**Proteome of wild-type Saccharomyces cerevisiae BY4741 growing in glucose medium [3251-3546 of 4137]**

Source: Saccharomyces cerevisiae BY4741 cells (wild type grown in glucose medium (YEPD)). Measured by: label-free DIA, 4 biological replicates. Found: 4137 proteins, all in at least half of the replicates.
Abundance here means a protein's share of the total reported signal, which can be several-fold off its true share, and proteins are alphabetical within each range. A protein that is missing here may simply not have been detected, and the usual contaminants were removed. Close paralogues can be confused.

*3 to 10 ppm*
- ABZ1 – Aminodeoxychorismate synthase [P37254]
- ACS1 – Acetyl-coenzyme A synthetase 1 [Q01574]
- AFT1 – Iron-regulated transcriptional activator AFT1 [P22149]
- ALD3 – Aldehyde dehydrogenase [NAD(P)+] 2 [P54114]
- ALY1 – Arrestin-related trafficking adapter 6 [P36117]
- AMS1 – Alpha-mannosidase [P22855]
- APC1 – Anaphase-promoting complex subunit 1 [P53886]
- ARG82 – Inositol polyphosphate multikinase [P07250]
- ARH1 – Probable NADPH:adrenodoxin oxidoreductase, mitochondrial [P48360]
- ASH1 – Transcriptional regulatory protein ASH1 [P34233]
- ASI2 – Protein ASI2 [P53895]
- ATE1 – Arginyl-tRNA--protein transferase 1 [P16639]
- ATG22 – Autophagy-related protein 22 [P25568]
- AVO1 – Target of rapamycin complex 2 subunit AVO1 [Q08236]
- AVT6 – Vacuolar amino acid transporter 6 [P40074]
- BAP3 – Valine amino-acid permease [P41815]
- BAS1 – Myb-like DNA-binding protein BAS1 [P22035]
- BDF2 – Bromodomain-containing factor 2 [Q07442]
- BIG1 – Protein BIG1 [P38813]
- BLI1 – Biogenesis of lysosome-related organelles complex 1 subunit BLI1 [P35727]
- BMT6 – 25S rRNA (uridine(2843)-N(3))-methyltransferase [Q12291]
- BRR1 – Pre-mRNA-splicing factor BRR1 [Q99177]
- BUD17 – Putative pyridoxal kinase BUD17 [P53727]
- BUR2 – Protein BUR2 [Q05949]
- CBP2 – Cytochrome B pre-mRNA-processing protein 2 [P03874]
- CCH1 – Calcium-channel protein CCH1 [P50077]
- CCW12 – Covalently-linked cell wall protein 12 [Q12127]
- CDC40 – Pre-mRNA-processing factor 17 [P40968]
- CFT2 – Cleavage factor two protein 2 [Q12102]
- CIP1 – Cyclin-dependent kinase inhibitor CIP1 [Q02606]
- CLB2 – G2/mitotic-specific cyclin-2 [P24869]
- CNL1 – Biogenesis of lysosome-related organelles complex 1 subunit CNL1 [Q06333]
- COA4 – Cytochrome oxidase assembly factor 4 [Q05809]
- COG1 – Conserved oligomeric Golgi complex subunit 1 [P53079]
- COX23 – Cytochrome c oxidase-assembly factor COX23, mitochondrial [P38824]
- CSE4 – Histone H3-like centromeric protein CSE4 [P36012]
- CSM3 – Chromosome segregation in meiosis protein 3 [Q04659]
- CSN12 – Cop9 signalosome complex subunit 12 [P47130]
- CTA1 – Peroxisomal catalase A [P15202]
- CTF18 – Chromosome transmission fidelity protein 18 [P49956]
- CTK3 – CTD kinase subunit gamma [P46963]
- CTM1 – Cytochrome c lysine N-methyltransferase 1 [P38818]
- CTR86 – Ataxin-10 homolog [P25355]
- CUS2 – Cold sensitive U2 snRNA suppressor 2 [P53830]
- DBF2 – Cell cycle protein kinase DBF2 [P22204]
- DBF20 – Serine/threonine-protein kinase DBF20 [P32328]
- DDC1 – DNA damage checkpoint protein 1 [Q08949]
- DML1 – Protein DML1 [Q03652]
- DSF2 – Protein DSF2 [P38213]
- DSS1 – Exoribonuclease II, mitochondrial [P39112]
- EBS1 – Nonsense-mediated mRNA decay factor EBS1 [Q03466]
- ECM4 – Glutathione S-transferase omega-like 2 [P36156]
- EKI1 – Ethanolamine kinase [Q03764]
- ERG29 – Ergosterol biosynthesis protein 29 [P40207]
- ERG7 – Lanosterol synthase ERG7 [P38604]
- ERP3 – Protein ERP3 [Q12403]
- EUC1 – Transcription factor-like protein EUC1 [Q04461]
- FAT1 – Very long-chain fatty acid transport protein [P38225]
- FMP25 – Protein FMP25, mitochondrial [Q08023]
- FPS1 – Glycerol uptake/efflux facilitator protein [P23900]
- FTH1 – Iron transporter FTH1 [P38310]
- FZO1 – Mitofusin FZO1 [P38297]
- GAA1 – GPI transamidase component GAA1 [P39012]
- GDS1 – Protein GDS1 [P41913]
- GEP4 – Phosphatidylglycerophosphatase GEP4, mitochondrial [P38812]
- GEP7 – Genetic interactor of prohibitin 7, mitochondrial [P53171]
- GIP4 – GLC7-interacting protein 4 [P39732]
- GLN3 – Nitrogen regulatory protein GLN3 [P18494]
- GND2 – 6-phosphogluconate dehydrogenase, decarboxylating 2 [P53319]
- GNT1 – Glucose N-acetyltransferase 1 [Q12096]
- GPB1 – Guanine nucleotide-binding protein subunit beta 1 [Q08886]
- GPI13 – GPI ethanolamine phosphate transferase 3 [Q07830]
- GPI17 – GPI transamidase component GPI17 [Q04080]
- GPR1 – G protein-coupled receptor GPR1 [Q12361]
- GRR1 – SCF E3 ubiquitin ligase complex F-box protein GRR1 [P24814]
- GSC2 – 1,3-beta-glucan synthase component GSC2 [P40989]
- GUT1 – Glycerol kinase [P32190]
- GYP6 – GTPase-activating protein GYP6 [P32806]
- GYP7 – GTPase-activating protein GYP7 [P48365]
- HBT1 – Protein HBT1 [Q07653]
- HOF1 – Cytokinesis protein 2 [Q05080]
- HRQ1 – ATP-dependent helicase HRQ1 [Q05549]
- HSL1 – Probable serine/threonine-protein kinase HSL1 [P34244]
- HYM1 – Protein HYM1 [P32464]
- ICT1 – 1-acylglycerol-3-phosphate O-acyltransferase ICT1 [Q12385]
- INO4 – Protein INO4 [P13902]
- INP52 – Polyphosphatidylinositol phosphatase INP52 [P50942]
- IRC5 – Uncharacterized ATP-dependent helicase IRC5 [P43610]
- ISC1 – Inositol phosphosphingolipids phospholipase C [P40015]
- IST3 – U2 snRNP component IST3 [P40565]
- ITC1 – Imitation switch two complex protein 1 [P53125]
- JEM1 – DnaJ-like chaperone JEM1 [P40358]
- JIP4 – Uncharacterized protein JIP4 [Q03361]
- JJJ3 – Diphthamide biosynthesis protein 4 [P47138]
- KAR4 – Karyogamy protein KAR4 [P25583]
- LAA2 – Clathrin adapter accessory protein LAA2 [P32788]
- LCB5 – Sphingoid long chain base kinase 5 [Q06147]
- LNP1 – Endoplasmic reticulum junction formation protein lunapark [P38878]
- LRE1 – Laminarase-resistance protein LRE1 [P25579]
- LRS4 – Monopolin complex subunit LRS4 [Q04087]
- MAG1 – DNA-3-methyladenine glycosylase [P22134]
- MAK32 – Protein MAK32 [P23060]
- MCM10 – Minichromosome maintenance protein 10 [P32354]
- MDJ2 – Mitochondrial DnaJ homolog 2 [P42834]
- MDL1 – ATP-dependent permease MDL1, mitochondrial [P33310]
- MDM1 – Structural protein MDM1 [Q01846]
- MET18 – DNA repair/transcription protein MET18/MMS19 [P40469]
- MET2 – Homoserine O-acetyltransferase [P08465]
- MET30 – F-box protein MET30 [P39014]
- MET8 – Siroheme biosynthesis protein MET8 [P15807]
- MKK1 – MAP kinase kinase MKK1/SSP32 [P32490]
- MLH1 – DNA mismatch repair protein MLH1 [P38920]
- MMT1 – Mitochondrial metal transporter 1 [Q03218]
- MMT2 – Mitochondrial metal transporter 2 [Q08970]
- MND2 – Anaphase-promoting complex subunit MND2 [P40577]
- MOD5 – tRNA dimethylallyltransferase [P07884]
- MON2 – Protein MON2 [P48563]
- MPH1 – ATP-dependent DNA helicase MPH1 [P40562]
- MPS3 – Spindle pole body assembly component MPS3 [P47069]
- MPT5 – Suppressor protein MPT5 [P39016]
- MRF1 – Peptide chain release factor 1, mitochondrial [P30775]
- MRPL7 – Large ribosomal subunit protein uL5m [P36519]
- MRX12 – MIOREX complex component 12 [P47084]
- MSB3 – GTPase-activating protein GYP3 [P48566]
- MSG5 – Tyrosine-protein phosphatase MSG5 [P38590]
- MSH3 – DNA mismatch repair protein MSH3 [P25336]
- MSL1 – U2 small nuclear ribonucleoprotein B'' [P40567]
- MSN1 – Protein MSN1 [P22148]
- MSS4 – Phosphatidylinositol 4-phosphate 5-kinase MSS4 [P38994]
- MST1 – Threonine--tRNA ligase, mitochondrial [P07236]
- MTR10 – mRNA transport regulator MTR10 [Q99189]
- MTW1 – Kinetochore-associated protein MTW1 [P39731]
- MUD1 – U1 small nuclear ribonucleoprotein A [P32605]
- MYO4 – Myosin-4 [P32492]
- NAT2 – Putative N-terminal acetyltransferase 2 [P37293]
- NAT3 – N-terminal acetyltransferase B complex catalytic subunit NAT3 [Q06504]
- NBL1 – N-terminal-borealin-like protein [Q3E7Y6]
- NBP1 – NAP1-binding protein [P52919]
- NCS6 – Cytoplasmic tRNA 2-thiolation protein 1 [P53088]
- NNR1 – NAD(P)H-hydrate epimerase [P40165]
- NPP1 – Ectonucleotide pyrophosphatase/phosphodiesterase 1 [P25353]
- NPR2 – Nitrogen permease regulator 2 [P39923]
- NSE3 – Non-structural maintenance of chromosome element 3 [Q05541]
- NSE4 – Non-structural maintenance of chromosome element 4 [P43124]
- NUP120 – Nucleoporin NUP120 [P35729]
- NUT1 – Mediator of RNA polymerase II transcription subunit 5 [P53114]
- OAF1 – Oleate-activated transcription factor 1 [P39720]
- OCA6 – Putative tyrosine-protein phosphatase OCA6 [Q12454]
- OMS1 – Methyltransferase OMS1, mitochondrial [Q06668]
- OPY1 – Pleckstrin homology domain protein OPY1 [P38271]
- OPY2 – Protein OPY2 [Q06810]
- OST6 – Dolichyl-diphosphooligosaccharide--protein glycosyltransferase subunit OST6 [Q03723]
- OSW7 – Outer spore wall protein 7 [P43611]
- PDE1 – 3',5'-cyclic-nucleotide phosphodiesterase 1 [P22434]
- PDR15 – ATP-dependent permease PDR15 [Q04182]
- PDS1 – Securin [P40316]
- PEP3 – Vacuolar membrane protein PEP3 [P27801]
- PEX1 – Peroxisomal ATPase PEX1 [P24004]
- PEX5 – Peroxisomal targeting signal receptor [P35056]
- PFA4 – Palmitoyltransferase PFA4 [Q12006]
- PFK26 – 6-phosphofructo-2-kinase 1 [P40433]
- PIB1 – E3 ubiquitin-protein ligase PIB1 [Q06651]
- PIG2 – GSY2-interacting protein PIG2 [P40187]
- PKH2 – Serine/threonine-protein kinase PKH2 [Q12236]
- POA1 – ADP-ribose 1''-phosphate phosphatase [P38218]
- POL32 – DNA polymerase delta subunit 3 [P47110]
- POP5 – Ribonuclease P/MRP protein subunit POP5 [P28005]
- PPH3 – Serine/threonine-protein phosphatase 4 catalytic subunit [P32345]
- PRP2 – Pre-mRNA-splicing factor ATP-dependent RNA helicase-like protein PRP2 [P20095]
- PRP3 – U4/U6 small nuclear ribonucleoprotein PRP3 [Q03338]
- PRP38 – Pre-mRNA-splicing factor 38 [Q00723]
- PRP46 – Pre-mRNA-splicing factor PRP46 [Q12417]
- PRP6 – Pre-mRNA-splicing factor 6 [P19735]
- PRP8 – Pre-mRNA-splicing factor 8 [P33334]
- PRP9 – Pre-mRNA-splicing factor PRP9 [P19736]
- PSF1 – DNA replication complex GINS protein PSF1 [Q12488]
- PSF2 – DNA replication complex GINS protein PSF2 [P40359]
- PTR3 – SPS-sensor component PTR3 [P43606]
- PUS9 – tRNA pseudouridine(32) synthase, mitochondrial [Q12069]
- QCR9 – Cytochrome b-c1 complex subunit 9, mitochondrial [P22289]
- QRI7 – tRNA N6-adenosine threonylcarbamoyltransferase, mitochondrial [P43122]
- RAD33 – DNA repair protein RAD33 [Q04231]
- RAD5 – DNA repair protein RAD5 [P32849]
- RAD53 – Serine/threonine-protein kinase RAD53 [P22216]
- RAD54 – DNA repair and recombination protein RAD54 [P32863]
- RAV2 – Regulator of V-ATPase in vacuolar membrane protein 2 [Q03956]
- RAX1 – Bud site selection protein RAX1 [Q08760]
- RCR1 – Protein RCR1 [P38212]
- RDS3 – Pre-mRNA-splicing factor RDS3 [Q06835]
- REG2 – Protein REG2 [P38232]
- RGA2 – Rho-type GTPase-activating protein 2 [Q06407]
- RGC1 – Regulator of the glycerol channel 1 [Q06108]
- RGR1 – Mediator of RNA polymerase II transcription subunit 14 [P19263]
- RIM101 – pH-response transcription factor pacC/RIM101 [P33400]
- RIM20 – pH-response regulator protein palA/RIM20 [Q12033]
- RLM1 – Transcription factor RLM1 [Q12224]
- RNA14 – mRNA 3'-end-processing protein RNA14 [P25298]
- RNH1 – Ribonuclease H [Q04740]
- ROD1 – Protein ROD1 [Q02805]
- ROX3 – Mediator of RNA polymerase II transcription subunit 19 [P25046]
- RPH1 – DNA damage-responsive transcriptional repressor RPH1 [P39956]
- RPL22B – Large ribosomal subunit protein eL22B [P56628]
- RRI1 – COP9 signalosome complex subunit 5 [Q12468]
- RRN9 – RNA polymerase I-specific transcription initiation factor RRN9 [P53437]
- SAK1 – SNF1-activating kinase 1 [P38990]
- SAS4 – Something about silencing protein 4 [Q04003]
- SCS3 – Acyl-coenzyme A diphosphatase SCS3 [P53012]
- SEA4 – SEH-associated protein 4 [P38164]
- SEC20 – Protein transport protein SEC20 [P28791]
- SEC61 – Protein transport protein SEC61 [P32915]
- SET1 – Histone-lysine N-methyltransferase, H3 lysine-4 specific [P38827]
- SGF11 – SAGA complex subunit SGF11 [Q03067]
- SHE2 – SWI5-dependent HO expression protein 2 [P36068]
- SHE9 – Sensitive to high expression protein 9, mitochondrial [Q04172]
- SHG1 – COMPASS component SHG1 [P38337]
- SIP1 – SNF1 protein kinase subunit beta-1 [P32578]
- SIZ1 – E3 SUMO-protein ligase SIZ1 [Q04195]
- SLM2 – Phosphatidylinositol 4,5-bisphosphate-binding protein SLM2 [P53955]
- SLX5 – E3 ubiquitin-protein ligase complex SLX5-SLX8 subunit SLX5 [P32828]
- SMC2 – Structural maintenance of chromosomes protein 2 [P38989]
- SMC5 – Structural maintenance of chromosomes protein 5 [Q08204]
- SMC6 – Structural maintenance of chromosomes protein 6 [Q12749]
- SMF1 – Manganese transporter SMF1 [P38925]
- SPC72 – Gamma tubulin complex adapter SPC72 [P39723]
- SPE4 – Spermine synthase SPE4 [Q12455]
- SPP2 – Pre-mRNA-splicing factor SPP2 [Q02521]
- SPT7 – SAGA complex subunit SPT7 [P35177]
- SRB4 – Mediator of RNA polymerase II transcription subunit 17 [P32569]
- SSK1 – Osmolarity two-component system protein SSK1 [Q07084]
- SSK2 – MAP kinase kinase kinase SSK2 [P53599]
- SSL2 – General transcription and DNA repair factor IIH helicase/translocase subunit XPB/SSL2 [Q00578]
- STE13 – Dipeptidyl aminopeptidase A [P33894]
- STP2 – Transcription factor STP2 [P38704]
- SWD2 – COMPASS component SWD2 [P36104]
- SWI4 – Regulatory protein SWI4 [P25302]
- SWI5 – Transcriptional factor SWI5 [P08153]
- SWR1 – Helicase SWR1 [Q05471]
- TES1 – Peroxisomal acyl-coenzyme A thioester hydrolase 1 [P41903]
- TFC6 – Transcription factor tau 91 kDa subunit [Q06339]
- TGL3 – Triacylglycerol lipase 3 [P40308]
- THP3 – Protein THP3 [Q12049]
- TIP20 – Protein transport protein TIP20 [P33891]
- TMN2 – Transmembrane 9 superfamily member 2 [Q04562]
- TOF1 – Topoisomerase 1-associated factor 1 [P53840]
- TPO4 – Polyamine transporter 4 [Q12256]
- TRE1 – Uncharacterized protein TRE1 [Q08919]
- TRE2 – Putative zinc metalloprotease TRE2 [Q08693]
- TRM12 – tRNA wybutosine-synthesizing protein 2 [Q04235]
- TRS120 – Trafficking protein particle complex II-specific subunit 120 [Q04183]
- TRS130 – Trafficking protein particle complex II-specific subunit 130 [Q03660]
- TRS65 – Trafficking protein particle complex II-specific subunit 65 [P32893]
- TSC11 – Target of rapamycin complex 2 subunit TSC11 [P40061]
- UBP15 – Ubiquitin carboxyl-terminal hydrolase 15 [P50101]
- UBP5 – Ubiquitin carboxyl-terminal hydrolase 5 [P39944]
- UGO1 – Mitochondrial fusion and transport protein UGO1 [Q03327]
- UIP4 – ULP1-interacting protein 4 [Q08926]
- VAC17 – vacuole-related protein 17 [P25591]
- VAC7 – Vacuolar segregation protein 7 [P53950]
- VHC1 – Vacuolar cation-chloride cotransporter 1 [P38329]
- VHT1 – Vitamin H transporter [P53241]
- VID22 – Vacuolar import and degradation protein 22 [Q05934]
- VPS20 – Vacuolar protein sorting-associated protein 20 [Q04272]
- VPS34 – Phosphatidylinositol 3-kinase VPS34 [P22543]
- VPS52 – Vacuolar protein sorting-associated protein 52 [P39904]
- VPS54 – Vacuolar protein sorting-associated protein 54 [Q12071]
- VPS72 – Vacuolar protein sorting-associated protein 72 [Q03388]
- VTC5 – Vacuole transporter chaperone complex subunit 5 [P38966]
- YBL086C – Uncharacterized protein YBL086C [P38177]
- YCR061W – Uncharacterized membrane protein YCR061W [P25639]
- YDR109C – D-ribulokinase YDR109C [Q04585]
- YDR262W – FAS1 domain-containing protein YDR262W [Q12331]
- YDR514C – Uncharacterized protein YDR514C [Q04408]
- YER152C – Uncharacterized protein YER152C [P10356]
- YGL140C – Uncharacterized membrane protein YGL140C [P53120]
- YGR126W – Uncharacterized protein YGR126W [P53274]
- YHC1 – U1 small nuclear ribonucleoprotein C [Q05900]
- YHR202W – Uncharacterized protein YHR202W [P38887]
- YIH1 – Protein IMPACT homolog [P25637]
- YJL218W – Putative acetyltransferase YJL218W [P40892]
- YKL018C-A – Uncharacterized protein YKL018C-A [Q3E7A7]
- YKL091C – CRAL-TRIO domain-containing protein YKL091C [P33324]
- YKR078W – Uncharacterized protein YKR078W [P36158]
- YLF2 – Obg-like ATPase homolog [P38746]
- YLR149C – Uncharacterized protein YLR149C [Q99296]
- YLR271W – Uncharacterized protein YLR271W [Q06152]
- YML037C – Uncharacterized protein YML037C [Q03703]
- YMR114C – Abasic site processing protein YMR114C [Q04471]
- YMR262W – Uncharacterized deoxyribonuclease YMR262W [P38430]
- YNL058C – Vacuolar membrane protein YNL058C [P53947]
- YNR048W – Phospholipid-transporting ATPase accessory subunit CRF1 [P53740]
- YOR097C – Uncharacterized protein YOR097C [Q12274]
- YOR296W – Uncharacterized protein YOR296W [Q08748]
- YOR385W – Uncharacterized protein YOR385W [Q08909]
- YPK3 – Serine/threonine-protein kinase YPK3 [P38070]
- YPT11 – GTP-binding protein YPT11 [P48559]
- YTA6 – Probable 26S proteasome subunit YTA6 [P40328]